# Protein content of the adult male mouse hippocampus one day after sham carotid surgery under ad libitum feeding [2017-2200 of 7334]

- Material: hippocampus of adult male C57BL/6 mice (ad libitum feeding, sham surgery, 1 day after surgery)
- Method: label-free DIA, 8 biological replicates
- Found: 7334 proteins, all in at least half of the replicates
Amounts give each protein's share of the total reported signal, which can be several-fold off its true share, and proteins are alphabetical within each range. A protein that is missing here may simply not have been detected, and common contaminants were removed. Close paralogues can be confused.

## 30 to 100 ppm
Aacs (Acetoacetyl-CoA synthetase); Abcb7 (Iron-sulfur clusters transporter ABCB7, mitochondrial); Abcd3 (ATP-binding cassette sub-family D member 3); Abcf2 (ATP-binding cassette sub-family F member 2); Abhd6 (Monoacylglycerol lipase ABHD6); Acadsb (Short/branched chain specific acyl-CoA dehydrogenase, mitochondrial); Acbd6 (Acyl-CoA-binding domain-containing protein 6); Actl6b (Actin-like protein 6B); Adam10 (Disintegrin and metalloproteinase domain-containing protein 10); Adgrb1 (Adhesion G protein-coupled receptor B1); Adissp (Adipose-secreted signaling protein); Aimp1 (Aminoacyl tRNA synthase complex-interacting multifunctional protein 1); Aldh3b1 (Aldehyde dehydrogenase family 3 member B1); Ap1s1 (AP-1 complex subunit sigma-1A); Ap3b1 (AP-3 complex subunit beta-1); Ap3s2 (AP-3 complex subunit sigma-2); Arhgap21 (Rho GTPase-activating protein 21); Arl1 (ADP-ribosylation factor-like protein 1); Arl15 (ADP-ribosylation factor-like protein 15); Armc8 (Armadillo repeat-containing protein 8).
Bcas3 (BCAS3 microtubule associated cell migration factor); Bcr (Breakpoint cluster region protein); Brsk2 (Serine/threonine-protein kinase BRSK2); Caprin1 (Caprin-1); Cbl (E3 ubiquitin-protein ligase CBL); Ccdc22 (Coiled-coil domain-containing protein 22); Cdh11 (Cadherin-11); Chordc1 (Cysteine and histidine-rich domain-containing protein 1); Clmn (Calmin); Copb1 (Coatomer subunit beta); Coq9 (Ubiquinone biosynthesis protein COQ9, mitochondrial); Coro2a (Coronin-2A); Cpt1c (Palmitoyl thioesterase CPT1C); Csad (Cysteine sulfinic acid decarboxylase); Csnk2a2 (Casein kinase II subunit alpha'); Cyb5b (Cytochrome b5 type B); Ddx42 (ATP-dependent RNA helicase DDX42); Dhrs4 (Dehydrogenase/reductase SDR family member 4); Dip2b (Disco-interacting protein 2 homolog B); Dnajc7 (DnaJ homolog subfamily C member 7).
Dtna (Dystrobrevin alpha); Eif3g (Eukaryotic translation initiation factor 3 subunit G); Eif3l (Eukaryotic translation initiation factor 3 subunit L); Eif4g3 (Eukaryotic translation initiation factor 4 gamma 3); Eloc (Elongin-C); Emb (Embigin); Emc1 (ER membrane protein complex subunit 1); Emc7 (Endoplasmic reticulum membrane protein complex subunit 7); Eml2 (Echinoderm microtubule-associated protein-like 2); Ephb2 (Ephrin type-B receptor 2); Exoc2 (Exocyst complex component 2); Farp1 (FERM, ARHGEF and pleckstrin domain-containing protein 1); Fhl1 (Four and a half LIM domains protein 1); Flna (Filamin-A); Fubp1 (Far upstream element-binding protein 1); Gabra5 (Gamma-aminobutyric acid receptor subunit alpha-5); Gatd1 (Glutamine amidotransferase-like class 1 domain-containing protein 1); Gde1 (Glycerophosphodiester phosphodiesterase 1); Get4 (Golgi to ER traffic protein 4 homolog); Gga1 (ADP-ribosylation factor-binding protein GGA1).
Ghitm (Growth hormone-inducible transmembrane protein); Glrx5 (Glutaredoxin-related protein 5, mitochondrial); Gpx1 (Glutathione peroxidase 1); Gstz1 (Maleylacetoacetate isomerase); Gtpbp1 (GTP-binding protein 1); Hcfc1 (Host cell factor 1); Hcn1 (Potassium/sodium hyperpolarization-activated cyclic nucleotide-gated channel 1); Hdac11 (Histone deacetylase 11); Hint2 (Adenosine 5'-monophosphoramidase HINT2); Hip1 (Huntingtin-interacting protein 1); Hnrnpll (Heterogeneous nuclear ribonucleoprotein L-like); Hspg2 (Basement membrane-specific heparan sulfate proteoglycan core protein); Htra1 (Serine protease HTRA1); Huwe1 (E3 ubiquitin-protein ligase HUWE1); Ipo9 (Importin-9); Isoc1 (Isochorismatase domain-containing protein 1); Itfg1 (T-cell immunomodulatory protein); Itgav (Integrin alpha-V); Itgb1 (Integrin beta-1); Itgb8 (Integrin beta-8).
Itm2c (Integral membrane protein 2C); Itsn2 (Intersectin-2); Kars1 (Lysine--tRNA ligase); Kcnh7 (Voltage-gated inwardly rectifying potassium channel KCNH7); Kiaa1671 (Uncharacterized protein KIAA1671); Kyat3 (Kynurenine--oxoglutarate transaminase 3); Lamtor1 (Ragulator complex protein LAMTOR1); Lcp1 (Plastin-2); Letmd1 (LETM1 domain-containing protein 1); Lin7c (Protein lin-7 homolog C); Llgl1 (Lethal(2) giant larvae protein homolog 1); Lmnb1 (Lamin-B1); Man2c1 (Alpha-mannosidase 2C1); Map2k6 (Dual specificity mitogen-activated protein kinase kinase 6); Mark2 (Serine/threonine-protein kinase MARK2); Mccc2 (Methylcrotonoyl-CoA carboxylase beta chain, mitochondrial); Mecr (Enoyl-[acyl-carrier-protein] reductase, mitochondrial); Mlc1 (Membrane protein MLC1); Mpp3 (MAGUK p55 subfamily member 3); Mydgf (Myeloid-derived growth factor).
Naa15 (N-alpha-acetyltransferase 15, NatA auxiliary subunit); Nae1 (NEDD8-activating enzyme E1 regulatory subunit); Nav3 (Neuron navigator 3); Nck2 (Cytoplasmic protein NCK2); Ndel1 (Nuclear distribution protein nudE-like 1); Nedd4 (E3 ubiquitin-protein ligase NEDD4); Nfs1 (Cysteine desulfurase); Ngef (Ephexin-1); Nisch (Nischarin); Nit2 (Omega-amidase NIT2); Nova2 (RNA-binding protein Nova-2); Nudcd3 (NudC domain-containing protein 3); Pabpn1 (Polyadenylate-binding protein 2); Pdpr (Pyruvate dehydrogenase phosphatase regulatory subunit, mitochondrial); Pfas (Phosphoribosylformylglycinamidine synthase); Pfdn1 (Prefoldin subunit 1); Pgm3 (Phosphoacetylglucosamine mutase); Pitpnm2 (Membrane-associated phosphatidylinositol transfer protein 2); Plaa (Phospholipase A-2-activating protein); Plppr2 (Phospholipid phosphatase-related protein type 2).
Plxnb1 (Plexin-B1); Pnma8b (PNMA family member 8B); Ppp1r1b (Protein phosphatase 1 regulatory subunit 1B); Ppp1r2 (Protein phosphatase inhibitor 2); Ppp2r5a (Serine/threonine-protein phosphatase 2A 56 kDa regulatory subunit alpha isoform); Ppp4r4 (Serine/threonine-protein phosphatase 4 regulatory subunit 4); Prpf8 (Pre-mRNA-processing-splicing factor 8); Prune1 (Exopolyphosphatase PRUNE1); Pts (6-pyruvoyl tetrahydrobiopterin synthase); Qki (KH domain-containing RNA-binding protein QKI); Rab12 (Ras-related protein Rab-12); Rab27b (Ras-related protein Rab-27B); Rab9b (Ras-related protein Rab-9B); Ralgapa1 (Ral GTPase-activating protein subunit alpha-1); Rasa1 (RAS p21 protein activator 1); Rasgrf1 (Ras-specific guanine nucleotide-releasing factor 1); Rasgrf2 (Ras-specific guanine nucleotide-releasing factor 2); Rbm3 (RNA-binding protein 3); Rin1 (Ras and Rab interactor 1); Rlbp1 (Retinaldehyde-binding protein 1).
Rnmt (mRNA cap guanine-N(7) methyltransferase); Romo1 (Reactive oxygen species modulator 1); Rragc (Ras-related GTP-binding protein C); Sarnp (SAP domain-containing ribonucleoprotein); Sbds (Ribosome maturation protein SBDS); Scaf8 (SR-related and CTD-associated factor 8); Sf3b2 (Splicing factor 3B subunit 2); Sipa1l1 (Signal-induced proliferation-associated 1-like protein 1); Slc25a20 (Mitochondrial carnitine/acylcarnitine carrier protein); Slmap (Sarcolemmal membrane-associated protein); Smdt1 (Essential MCU regulator, mitochondrial); Smpd3 (Sphingomyelin phosphodiesterase 3); Snrpa (U1 small nuclear ribonucleoprotein A); Snx4 (Sorting nexin-4); Snx9 (Sorting nexin-9); Sorbs1 (Sorbin and SH3 domain-containing protein 1); Sptb (Spectrin beta chain, erythrocytic); Srrt (Serrate RNA effector molecule homolog); Ssr4 (Translocon-associated protein subunit delta); Stk39 (STE20/SPS1-related proline-alanine-rich protein kinase).
Stt3a (Dolichyl-diphosphooligosaccharide--protein glycosyltransferase subunit STT3A); Sub1 (Activated RNA polymerase II transcriptional coactivator p15); Synj2bp (Synaptojanin-2-binding protein); Tiprl (TIP41-like protein); Tnik (Traf2 and NCK-interacting protein kinase); Top1 (DNA topoisomerase 1); Tpmt (Thiopurine S-methyltransferase); Trappc6b (Trafficking protein particle complex subunit 6B); Trappc9 (Trafficking protein particle complex subunit 9); Tsfm (Elongation factor Ts, mitochondrial); Tsnax (Translin-associated protein X); Ttll12 (Tubulin--tyrosine ligase-like protein 12); Tubg1 (Tubulin gamma-1 chain); Txndc5 (Thioredoxin domain-containing protein 5); Txnrd2 (Thioredoxin reductase 2, mitochondrial); Uba2 (SUMO-activating enzyme subunit 2); Uba3 (NEDD8-activating enzyme E1 catalytic subunit); Ube3a (Ubiquitin-protein ligase E3A); Ufd1 (Ubiquitin recognition factor in ER-associated degradation protein 1); Vma21 (Vacuolar ATPase assembly integral membrane protein Vma21).
Vps13c (Intermembrane lipid transfer protein VPS13C); Vps50 (Syndetin); Vti1b (Vesicle transport through interaction with t-SNAREs homolog 1B); Yjefn3 (YjeF N-terminal domain-containing protein 3).